Bacillus subtilis dapH – 2,3,4,5-tetrahydropyridine-2,6-dicarboxylate N-acetyltransferase [O34981]

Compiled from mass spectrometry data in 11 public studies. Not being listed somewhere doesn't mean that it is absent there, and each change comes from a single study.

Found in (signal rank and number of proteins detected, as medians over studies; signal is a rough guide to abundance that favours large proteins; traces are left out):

  pellicle biofilm  rank 180 of 2500 (1 study)
  cultured cells  rank 170 of 1700 (6 studies, 120 to 230)
  spores and germinating cells  rank 380 of 1500 (1 study)
  spores  rank 430 of 1300 (1 study)

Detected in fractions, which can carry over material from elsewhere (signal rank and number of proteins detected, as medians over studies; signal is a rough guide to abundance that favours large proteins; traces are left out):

  cultured cells, soluble fraction  rank 45 of 1700 (1 study)
  cultured cells, cytosol  rank 150 of 930 (2 studies, 98 to 200)

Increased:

  ymcA deletion vs wild type, before heat shock — Bacillus subtilis cultures grown in LB medium at 37 °C — 2.4× (n=3)
  ymcA deletion vs wild type, 60 min after shift to 54 °C — Bacillus subtilis cultures grown in LB medium at 37 °C — 1.7× (n=3)